== pth (Peptidyl-tRNA hydrolase), Proteus mirabilis ==

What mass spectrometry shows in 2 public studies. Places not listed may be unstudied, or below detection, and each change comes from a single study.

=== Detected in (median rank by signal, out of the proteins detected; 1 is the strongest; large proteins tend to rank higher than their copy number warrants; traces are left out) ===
- cultured cells	no. 560 of 1700 (1 study)
- biofilm (Proteus mirabilis with Enterococcus faecalis)	no. 2300 of 5000 (1 study)
- biofilm (Proteus mirabilis with Escherichia coli with Enterococcus faecalis)	no. 2500 of 5700 (1 study)
- biofilm (Proteus mirabilis with Escherichia coli)	no. 2400 of 5300 (1 study)